Title: Fatty acid composition of plasma from northern elephant seal pups early in the post-weaning fast

Weaned northern elephant seal pups fast for weeks and draw their energy from blubber built up on their mother's milk. Plasma was taken one to two weeks into the fast, before an insulin tolerance test. Individual fatty acids were quantified by gas chromatography-mass spectrometry.

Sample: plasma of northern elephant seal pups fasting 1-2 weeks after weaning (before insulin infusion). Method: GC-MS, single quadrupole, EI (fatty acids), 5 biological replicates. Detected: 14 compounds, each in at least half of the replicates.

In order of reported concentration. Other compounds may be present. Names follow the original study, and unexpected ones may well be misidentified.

1. Oleic acid
2. Palmitic acid
3. Stearic acid
4. FA 16:1
5. FA 18:1
6. FA 20:1
7. Docosahexaenoic acid
8. Arachidonic acid
9. Linoleic acid
10. FA 20:5
11. FA 22:5
12. FA 17:0
13. FA 18:3
14. FA 20:3

Oleic and palmitic acids dominate, as expected for fat released from adipose stores. Docosahexaenoic acid is more abundant than linoleic acid, in keeping with a marine, fish-derived lipid supply passed on through the mother's milk.